Title: Bos taurus MSH6 DNA mismatch repair protein [E1B9Q4]

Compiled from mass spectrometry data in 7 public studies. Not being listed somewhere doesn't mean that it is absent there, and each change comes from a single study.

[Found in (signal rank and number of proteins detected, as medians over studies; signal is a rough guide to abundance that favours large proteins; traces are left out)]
* blastocyst — no. 400 of 2200 (2 studies, 290 to 520)
* MDBK cells — no. 700 of 3100 (1 study)
* MDBK cells (Bos taurus with Caprine alphaherpesvirus 1) — no. 770 of 3100 (1 study)
* granulosa cells — no. 1700 of 4100 (1 study)
* testis — no. 2200 of 4400 (1 study)
* myoblasts — no. 3100 of 4800 (1 study)

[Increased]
* pools of 4 in vivo-developed embryos from Holstein donor cows | blastocyst vs 8-12 cell stage | quantified only in blastocyst (n=4)

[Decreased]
* primary bovine myoblast lines derived from skeletal muscle and expanded in culture | conventional differentiation medium vs undifferentiated myoblasts in myoblast medium | 1.7-fold (n=2)